## Whole-cell proteome of parental and engineered Yarrowia lipolytica strains grown on glycerol (1 to 322 of 4511)

Yarrowia lipolytica is an oleaginous yeast that stores large amounts of lipid, especially once nitrogen runs out while carbon is still plentiful. A parental strain, a strain engineered to make carotenoids and a strain engineered to accumulate lipid were grown in glycerol mineral medium. Cells were sampled during exponential growth and again in the nitrogen-limited phase, then lysed whole for protein analysis. This list pools all strains and both phases.

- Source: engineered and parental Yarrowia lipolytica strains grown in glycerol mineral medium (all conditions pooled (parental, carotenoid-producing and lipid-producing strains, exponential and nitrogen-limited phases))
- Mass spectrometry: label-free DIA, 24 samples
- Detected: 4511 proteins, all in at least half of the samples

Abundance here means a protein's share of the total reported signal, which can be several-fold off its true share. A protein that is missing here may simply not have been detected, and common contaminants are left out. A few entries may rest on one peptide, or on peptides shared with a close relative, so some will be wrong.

gene,description,abundance (ppm),seen_in
TEF,,21000,24/24
YALI1_E15659g,5-methyltetrahydropteroyltriglutamate--homocysteine S-methyltransferase,14000,24/24
HTB1,,13000,24/24
GPD,,10000,24/24
B0I71DRAFT_136692,Eisosome component PIL1/LSP1,9500,24/24
YALI0_F25289g,YALI0F25289p,9300,24/24
B0I71DRAFT_146776,Plasma membrane ATPase,8000,24/24
HTA1,,8000,24/24
B0I71DRAFT_131615,Glutamate dehydrogenase,7800,24/24
ATP2,,7700,24/24
RPS1,,6900,24/24
B0I71DRAFT_94150,Aspartate protease,6500,24/24
ATP1,,6300,24/24
B0I71DRAFT_162114,40S ribosomal protein S17,6300,24/24
B0I71DRAFT_135326,60S ribosomal protein L23,6200,24/24
B0I71DRAFT_147994,Eukaryotic translation initiation factor 5A,5500,24/24
B0I71DRAFT_103080,40S ribosomal protein S9,5300,24/24
ENO,,5300,24/24
B0I71DRAFT_127722,40S ribosomal protein S20,5100,24/24
B0I71DRAFT_130360,Nucleoside diphosphate kinase,4900,24/24
B0I71DRAFT_128380,40S ribosomal protein S13,4800,24/24
B0I71DRAFT_131262,40S ribosomal protein S18,4800,24/24
B0I71DRAFT_135075,60S ribosomal protein L35,4500,24/24
YALI1_F32043g,60S ribosomal protein L8,4300,24/24
YALI0_A00132g,non-chaperonin molecular chaperone ATPase,4300,24/24
B0I71DRAFT_133488,40S ribosomal protein S19,4200,24/24
B0I71DRAFT_128588,40S ribosomal protein S27,4200,24/24
B0I71DRAFT_131650,Mitochondrial outer membrane protein porin,4100,24/24
YALI0_B15598g,"6-phosphogluconate dehydrogenase, decarboxylating",4000,24/24
B0I71DRAFT_130248,60S acidic ribosomal protein P0,4000,24/24
B0I71DRAFT_136786,60S ribosomal protein L16,3900,24/24
B0I71DRAFT_128425,Adenosylhomocysteinase,3900,24/24
PYK1,,3900,24/24
YALI0_C17347g,"Iron-sulfur cluster biogenesis chaperone, mitochondrial",3800,24/24
B0I71DRAFT_130101,Histone H4,3700,24/24
B0I71DRAFT_127865,60S ribosomal protein L36,3700,24/24
YALI1_C10555g,Histidine kinase/HSP90-like ATPase domain-containing protein,3700,24/24
AAC2,,3700,24/24
B0I71DRAFT_132330,60S ribosomal protein L19,3700,24/24
B0I71DRAFT_126181,Chaperonin Cpn60/TCP-1 family,3600,24/24
B0I71DRAFT_131406,Small ribosomal subunit protein uS3,3600,24/24
RPS0,,3400,24/24
B0I71DRAFT_158039,Fructose-bisphosphate aldolase,3400,24/24
B0I71DRAFT_135352,S-adenosylmethionine synthase,3300,24/24
B0I71DRAFT_136174,40S ribosomal protein S14,3300,24/24
B0I71DRAFT_136569,40S ribosomal protein S24,3300,24/24
B0I71DRAFT_136685,Hyaluronan/mRNA-binding protein domain-containing protein,3300,24/24
MBF1,,3200,24/24
B0I71DRAFT_131463,60S ribosomal protein L31,3200,24/24
TPI1,,3200,24/24
B0I71DRAFT_93308,Serine hydroxymethyltransferase,3100,24/24
B0I71DRAFT_136892,40S ribosomal protein S15,3100,24/24
B0I71DRAFT_148688,homoisocitrate dehydrogenase,3100,24/24
B0I71DRAFT_116836,Ubiquitin-40S ribosomal protein S31 fusion protein,3100,24/24
B0I71DRAFT_133931,Malate dehydrogenase,3100,24/24
B0I71DRAFT_130799,60S ribosomal protein L13,3000,24/24
B0I71DRAFT_131024,40S ribosomal protein S28,2900,24/24
B0I71DRAFT_134846,Ribosomal protein,2900,24/24
B0I71DRAFT_134797,Phosphoglycerate mutase,2900,24/24
B0I71DRAFT_127552,thioredoxin-dependent peroxiredoxin,2900,24/24
B0I71DRAFT_133999,60S ribosomal protein L4,2900,24/24
B0I71DRAFT_131873,Uncharacterized protein,2900,24/24
B0I71DRAFT_113075,40S ribosomal protein S29,2900,24/24
B0I71DRAFT_128967,60S ribosomal protein L6,2800,24/24
B0I71DRAFT_127782,60S ribosomal protein L26,2700,24/24
B0I71DRAFT_128545,Transketolase,2700,24/24
B0I71DRAFT_132533,Six-hairpin glycosidase-like protein,2700,24/24
GSP1,,2700,24/24
B0I71DRAFT_137004,Small ribosomal subunit protein RACK1,2700,24/24
B0I71DRAFT_135494,Transaldolase,2700,24/24
RPS6,,2600,24/24
ACT1,,2600,24/24
YALI0_A00352g,Elongation factor 2,2600,24/24
B0I71DRAFT_130891,NADP-dependent oxidoreductase domain-containing protein,2500,24/24
B0I71DRAFT_128787,40S ribosomal protein S8,2500,24/24
B0I71DRAFT_134525,Vacuolar protein sorting-associated protein 1,2500,24/24
B0I71DRAFT_130502,Argininosuccinate synthase,2500,24/24
PGK1,,2500,24/24
QCR2,,2400,24/24
B0I71DRAFT_135398,Enoyl reductase (ER) domain-containing protein,2400,24/24
B0I71DRAFT_131815,"Ketol-acid reductoisomerase, mitochondrial",2400,24/24
RPS4,,2400,24/24
B0I71DRAFT_126337,60S ribosomal protein L14,2400,24/24
ATP17,,2400,24/24
B0I71DRAFT_134509,Uncharacterized protein,2400,24/24
B0I71DRAFT_135359,14-3-3 protein Bmh1,2400,24/24
YALI0_D24431g,ATP citrate synthase,2400,24/24
B0I71DRAFT_165304,glycerol kinase,2400,24/24
ATP3,,2300,24/24
B0I71DRAFT_132741,Pyruvate dehydrogenase E1 component subunit alpha,2300,24/24
B0I71DRAFT_132102,60S ribosomal protein L9,2300,24/24
RPL17,,2300,24/24
B0I71DRAFT_135334,Thiamine diphosphate-binding protein,2300,24/24
B0I71DRAFT_166955,60S ribosomal protein L21,2300,24/24
B0I71DRAFT_128778,60S ribosomal protein L2,2300,24/24
PYC1,,2300,24/24
B0I71DRAFT_155605,Zn(2)-C6 fungal-type domain-containing protein,2300,24/24
YALI0_B03366g,YALI0B03366p,2300,24/24
B0I71DRAFT_133889,60S ribosomal protein L22,2300,24/24
B0I71DRAFT_127182,40S ribosomal protein S5,2300,24/24
RPL24,,2300,24/24
B0I71DRAFT_133571,"Aconitate hydratase, mitochondrial",2200,24/24
B0I71DRAFT_132394,60S ribosomal protein L5,2200,24/24
RPL30,,2200,24/24
YALI0_D22352g,YALI0D22352p,2200,24/24
YALI0E02684g,"2-methylcitrate synthase, mitochondrial",2200,24/24
B0I71DRAFT_91573,Small ribosomal subunit protein uS5,2100,24/24
YALI1_D30618g,Acetyltransferase component of pyruvate dehydrogenase complex,2100,24/24
RPL7,,2100,24/24
YALI0_D08184g,YALI0D08184p,2100,24/24
B0I71DRAFT_128592,ATP citrate synthase,2100,24/24
YALI0_D18964g,YALI0D18964p,2000,24/24
MET3,,2000,24/24
B0I71DRAFT_126988,Armadillo-type protein,2000,24/24
B0I71DRAFT_130800,40S ribosomal protein S16,2000,24/24
B0I71DRAFT_128294,Membrane-associating domain-domain-containing protein,2000,24/24
B0I71DRAFT_126567,Mitochondrial carrier domain-containing protein,1900,24/24
NHP6,,1900,24/24
B0I71DRAFT_126655,60S ribosomal protein L28,1900,24/24
B0I71DRAFT_136394,Uncharacterized protein,1900,24/24
YALI0_D13104g,YALI0D13104p,1900,24/24
B0I71DRAFT_128737,60S ribosomal protein L20,1900,24/24
B0I71DRAFT_129301,"Cytochrome b-c1 complex subunit Rieske, mitochondrial",1900,24/24
B0I71DRAFT_130173,60S ribosomal protein L27,1900,24/24
TIF1,,1900,24/24
B0I71DRAFT_133047,Cys/Met metabolism PLP-dependent enzyme-domain-containing protein,1800,24/24
YALI0_B22066g,Plasma membrane ATPase,1800,15/24
B0I71DRAFT_136618,"1,3-beta-glucanosyltransferase",1800,24/24
B0I71DRAFT_129709,Large ribosomal subunit protein uL3,1800,24/24
FPR3,,1800,24/24
B0I71DRAFT_130235,Glycerol-3-phosphate dehydrogenase,1800,24/24
KAR2,,1700,24/24
B0I71DRAFT_126924,Ribosomal L28e/Mak16,1700,24/24
COF1,,1700,24/24
YALI1_F06197g,Isocitrate dehydrogenase [NADP],1700,24/24
B0I71DRAFT_127372,60S ribosomal protein L18,1600,24/24
B0I71DRAFT_127759,aromatic-amino-acid transaminase,1600,24/24
B0I71DRAFT_126773,Meiotic sister chromatid recombination protein 1,1600,24/24
YALI0_F01496g,Thioredoxin,1600,24/24
B0I71DRAFT_136171,40S ribosomal protein S22,1500,24/24
ATP5,,1500,24/24
B0I71DRAFT_131543,Large ribosomal subunit protein uL23,1500,24/24
B0I71DRAFT_113356,60S ribosomal protein L11,1500,24/24
IPP1,,1500,24/24
B0I71DRAFT_131029,60S ribosomal protein L34,1500,24/24
HHT1,,1500,24/24
B0I71DRAFT_126505,UDP-N-acetylglucosamine diphosphorylase,1500,24/24
COX2,,1500,24/24
HIS1,,1400,24/24
B0I71DRAFT_149961,Cytochrome c oxidase polypeptide VIIA,1400,24/24
B0I71DRAFT_161886,Ser-Thr-rich glycosyl-phosphatidyl-inositol-anchored membrane family-domain-containing protein,1400,24/24
YALI0_A14806g,mitochondrial processing peptidase,1400,24/24
B0I71DRAFT_137178,TauD/TfdA-like domain-containing protein,1400,24/24
YALI0_E13255g,YALI0E13255p,1400,24/24
B0I71DRAFT_172024,Eisosome protein 1,1400,24/24
YALI0E27071g,Translationally-controlled tumor protein homolog,1300,24/24
GPD1,,1300,24/24
B0I71DRAFT_128996,Vacuolar proton pump subunit B,1300,24/24
B0I71DRAFT_133141,Ribosomal protein L15,1300,24/24
PAB1,,1300,24/24
B0I71DRAFT_130109,Plectin/S10 domain-domain-containing protein,1300,24/24
B0I71DRAFT_134464,Redoxin,1200,24/24
B0I71DRAFT_121917,Uncharacterized protein,1200,24/24
GLN1,,1200,24/24
B0I71DRAFT_144982,alanine--glyoxylate transaminase,1200,24/24
B0I71DRAFT_131249,Dihydrolipoyl dehydrogenase,1200,24/24
B0I71DRAFT_131775,Reticulon-like protein,1200,24/24
B0I71DRAFT_134557,40S ribosomal protein S7,1200,24/24
B0I71DRAFT_157151,Thioredoxin-like protein,1200,24/24
B0I71DRAFT_129533,"Saccharopine dehydrogenase [NADP(+), L-glutamate-forming]",1200,24/24
ATP7,,1200,24/24
B0I71DRAFT_134893,40S ribosomal protein S25,1200,24/24
B0I71DRAFT_128488,SUR7/PalI family-domain-containing protein,1200,24/24
ATP4,,1200,24/24
YALI0_B12474g,YALI0B12474p,1200,24/24
B0I71DRAFT_130301,Fatty acid synthase subunit alpha,1200,24/24
YALI1_D22124g,AMP-dependent synthetase/ligase domain-containing protein,1100,24/24
B0I71DRAFT_34606,"Peptidase M24, structural domain-containing protein",1100,24/24
B0I71DRAFT_133996,fumarate hydratase,1100,24/24
B0I71DRAFT_137026,40S ribosomal protein S26,1100,24/24
B0I71DRAFT_126359,Mitochondrial ATP synthase epsilon chain-domain-containing protein,1100,24/24
B0I71DRAFT_126498,Protein disulfide-isomerase,1100,24/24
B0I71DRAFT_135098,Spermidine/spermine synthase,1100,24/24
B0I71DRAFT_134153,Aspartate aminotransferase,1100,24/24
B0I71DRAFT_133501,Cell wall mannoprotein PIR1-like C-terminal domain-containing protein,1100,24/24
B0I71DRAFT_133222,"Isocitrate dehydrogenase [NAD] subunit 1, mitochondrial",1100,24/24
B0I71DRAFT_122820,"Isocitrate dehydrogenase [NAD] subunit 2, mitochondrial",1100,24/24
YALI1_E31947g,Pyruvate dehydrogenase E1 component subunit beta,1100,24/24
B0I71DRAFT_167595,Amine oxidase,1100,24/24
B0I71DRAFT_158513,Uncharacterized protein,1100,24/24
B0I71DRAFT_9430,dihydrolipoyllysine-residue succinyltransferase,1100,24/24
YALI0_F07711g,Glucose-6-phosphate isomerase,1100,24/24
SCP2,,1100,24/24
B0I71DRAFT_173063,P-loop containing nucleoside triphosphate hydrolase protein,1100,24/24
B0I71DRAFT_150891,Peptidase C45 hydrolase domain-containing protein,1000,24/24
B0I71DRAFT_127890,RRM domain-containing protein,1000,24/24
B0I71DRAFT_127474,Peptidase S8/S53 domain-containing protein,1000,24/24
B0I71DRAFT_128000,Glycosyl hydrolase family 76-domain-containing protein,1000,24/24
B0I71DRAFT_159519,3-isopropylmalate dehydrogenase,1000,24/24
EGD1,,1000,24/24
B0I71DRAFT_126965,Yeast cell wall synthesis Kre9/Knh1-like N-terminal domain-containing protein,1000,24/24
B0I71DRAFT_126377,"C-1-tetrahydrofolate synthase, cytoplasmic",1000,24/24
B0I71DRAFT_135353,Uncharacterized protein,1000,24/24
B0I71DRAFT_135419,"1,3-beta-glucanosyltransferase",990,24/24
B0I71DRAFT_114148,Phosphoribosyltransferase-like protein,980,24/24
B0I71DRAFT_129934,Cystathionine beta-synthase,970,24/24
B0I71DRAFT_126903,glycine--tRNA ligase,970,24/24
B0I71DRAFT_130414,2-oxoglutarate reductase,970,24/24
B0I71DRAFT_129475,Peptidyl-prolyl cis-trans isomerase,950,24/24
B0I71DRAFT_131433,"Succinate--CoA ligase [ADP-forming] subunit alpha, mitochondrial",940,24/24
FAS1,,940,24/24
B0I71DRAFT_84640,quinol--cytochrome-c reductase,920,24/24
OLA1,,920,24/24
B0I71DRAFT_127348,acetyl-CoA C-acetyltransferase,910,24/24
B0I71DRAFT_134669,Inosine-5'-monophosphate dehydrogenase,910,24/24
YALI1_E24201g,Uncharacterized protein,910,24/24
B0I71DRAFT_133693,"Protein ARG5,6, mitochondrial",900,24/24
B0I71DRAFT_129156,"Succinate--CoA ligase [ADP-forming] subunit beta, mitochondrial",890,24/24
YALI0_D24299g,YALI0D24299p,870,24/24
B0I71DRAFT_134021,Phospho-2-dehydro-3-deoxyheptonate aldolase,870,24/24
B0I71DRAFT_135072,V-type proton ATPase catalytic subunit A,870,24/24
B0I71DRAFT_134147,Lysine--tRNA ligase,870,24/24
B0I71DRAFT_130116,Peptide hydrolase,860,24/24
B0I71DRAFT_91785,"Probable enoyl-CoA hydratase, mitochondrial",860,24/24
B0I71DRAFT_135092,Phosphoribosylaminoimidazole-succinocarboxamide synthase,860,24/24
B0I71DRAFT_129823,Inositol-3-phosphate synthase,860,24/24
B0I71DRAFT_131127,Homoserine dehydrogenase,860,24/24
B0I71DRAFT_137325,"Succinate dehydrogenase [ubiquinone] iron-sulfur subunit, mitochondrial",850,24/24
YALI0_E34397g,YALI0E34397p,840,24/24
B0I71DRAFT_127193,60S ribosomal protein L29,840,24/24
ADE1,,830,24/24
B0I71DRAFT_126457,Glutathione peroxidase,830,24/24
B0I71DRAFT_82449,Peptidase M20 dimerisation domain-containing protein,820,24/24
B0I71DRAFT_135614,DnaJ domain-containing protein,820,24/24
B0I71DRAFT_136461,Cytidine deaminase-like protein,820,24/24
B0I71DRAFT_129101,Uncharacterized protein,820,24/24
B0I71DRAFT_126937,RRM domain-containing protein,820,24/24
B0I71DRAFT_132954,Profilin,810,24/24
B0I71DRAFT_127366,Uncharacterized protein,810,24/24
LYS5,,800,24/24
LYS1,,800,24/24
YALI0_D22484g,Serine hydroxymethyltransferase,800,24/24
B0I71DRAFT_126205,Cytochrome c oxidase subunit,800,24/24
B0I71DRAFT_132756,40S ribosomal protein S11,790,24/24
B0I71DRAFT_98522,"Fructose-1,6-bisphosphatase",790,24/24
B0I71DRAFT_137787,"Succinate dehydrogenase [ubiquinone] flavoprotein subunit, mitochondrial",790,24/24
B0I71DRAFT_133903,60S ribosomal protein L33,790,24/24
B0I71DRAFT_136901,Gti1/Pac2 family-domain-containing protein,780,24/24
YALI0_E27962g,YALI0E27962p,770,24/24
B0I71DRAFT_127727,uracil phosphoribosyltransferase,770,24/24
B0I71DRAFT_134491,Probable electron transfer flavoprotein subunit beta,770,24/24
ATP19,,770,24/24
B0I71DRAFT_121285,Nucleolar protein 56,760,24/24
B0I71DRAFT_130399,Elongation factor 1-beta,760,24/24
YALI1_E17214g,malate dehydrogenase,750,24/24
CCP1,,750,24/24
B0I71DRAFT_133312,NADP-dependent oxidoreductase domain-containing protein,750,24/24
B0I71DRAFT_130390,S-(hydroxymethyl)glutathione dehydrogenase,750,24/24
RYL1,,740,24/24
B0I71DRAFT_127529,Crh-like protein,740,24/24
B0I71DRAFT_98460,Thioredoxin peroxidase,740,24/24
YALI0_F13475g,YALI0F13475p,740,24/24
YALI0_E15378g,Peroxisomal hydratase-dehydrogenase-epimerase,740,24/24
B0I71DRAFT_128748,Elongation factor Tu,730,24/24
B0I71DRAFT_132629,amidase,730,24/24
B0I71DRAFT_133480,Branched-chain-amino-acid aminotransferase,710,24/24
AAC1,,710,24/24
ICL1,,710,24/24
GUA1,,710,24/24
B0I71DRAFT_136016,cystathionine gamma-lyase,710,24/24
B0I71DRAFT_134875,Domain found in IF2B/IF5-domain-containing protein,710,24/24
B0I71DRAFT_156246,Tubulin beta chain,700,24/24
B0I71DRAFT_132942,Flavo protein-like protein,700,24/24
B0I71DRAFT_135868,asparagine synthase (glutamine-hydrolyzing),700,24/24
YALI0_F04037g,YALI0F04037p,700,24/24
YALI0_E09493g,Pyrimidine-specific carbamoyl phosphate synthase-aspartate carbamoyl transferase,690,24/24
B0I71DRAFT_46822,Adenylosuccinate lyase,690,24/24
B0I71DRAFT_88497,Acetyl-coenzyme A synthetase,690,24/24
B0I71DRAFT_136541,Phosphomannomutase,690,24/24
MEU1,,680,24/24
ACH1,,680,24/24
B0I71DRAFT_99583,proline--tRNA ligase,680,24/24
B0I71DRAFT_133306,Glycogen [starch] synthase,670,24/24
B0I71DRAFT_134266,40S ribosomal protein S23,670,24/24
YALI1_C11862g,Uncharacterized protein,670,24/24
YALI0_D23617g,YALI0D23617p,660,24/24
B0I71DRAFT_129647,Oxidoreductase,660,24/24
B0I71DRAFT_3027,Carbamoyl phosphate synthase arginine-specific large chain,660,24/24
B0I71DRAFT_135678,Threonine synthase,660,24/24
B0I71DRAFT_129642,Translation initiation factor SUI1,660,24/24
YALI0_A17020g,YALI0A17020p,650,24/24
YALI0_C11407g,YALI0C11407p,650,24/24
EGD2,,650,24/24
B0I71DRAFT_127556,RanBP1 domain-domain-containing protein,650,24/24
B0I71DRAFT_91572,Mitochondrial outer membrane protein OM14 C-terminal domain-containing protein,650,24/24
B0I71DRAFT_129080,Large ribosomal subunit protein uL23m,650,24/24
B0I71DRAFT_127376,Superoxide dismutase,650,24/24
B0I71DRAFT_132418,Glucose-6-phosphate 1-dehydrogenase,640,24/24
B0I71DRAFT_129772,"glucan 1,3-beta-glucosidase",640,24/24
B0I71DRAFT_135123,uracil phosphoribosyltransferase,640,24/24
PFK1,,630,24/24
NDH2,,620,24/24
YALI1_E27383g,Uncharacterized protein,620,24/24
CYC1,,620,22/24
B0I71DRAFT_133737,dihydroxy-acid dehydratase,620,24/24
YALI0_E24607g,leucine--tRNA ligase,620,24/24
URA6,,620,24/24
YALI0_B21662g,YALI0B21662p,620,24/24
B0I71DRAFT_23470,Endoribonuclease L-PSP/chorismate mutase-like protein,620,24/24
B0I71DRAFT_137023,Uncharacterized protein,620,24/24
B0I71DRAFT_128608,60S ribosomal protein L43,610,24/24
B0I71DRAFT_113997,Lung seven transmembrane receptor-domain-containing protein,610,24/24
DED1,,610,24/24
B0I71DRAFT_156436,Chaperonin Cpn60/TCP-1 family,610,24/24
B0I71DRAFT_12752,"Threonine--tRNA ligase, cytoplasmic",610,24/24
YALI0_B09229g,YALI0B09229p,600,24/24
B0I71DRAFT_126168,"Serine--tRNA ligase, cytoplasmic",600,24/24
B0I71DRAFT_133950,Glutathione S-transferase,600,24/24
B0I71DRAFT_126732,Aspartic peptidase domain-containing protein,600,24/24
B0I71DRAFT_23261,"Isoleucine--tRNA ligase, cytoplasmic",600,24/24
B0I71DRAFT_99973,Glutamate synthase [NADH],600,24/24
B0I71DRAFT_131480,Tyrosine--tRNA ligase,600,24/24

Translation elongation factor 1-alpha leads the list, followed by methionine synthase (the 5-methyltetrahydropteroyltriglutamate–homocysteine methyltransferase), histones, glyceraldehyde-3-phosphate dehydrogenase, the eisosome protein Pil1/Lsp1 and the plasma membrane H+-ATPase. Ribosomal proteins, glycolytic enzymes (enolase, pyruvate kinase, aldolase, triosephosphate isomerase) and mitochondrial ATP synthase subunits also rank high, as expected for a growing yeast. Because strains and growth phases are pooled, the ranking averages over cells in quite different physiological states.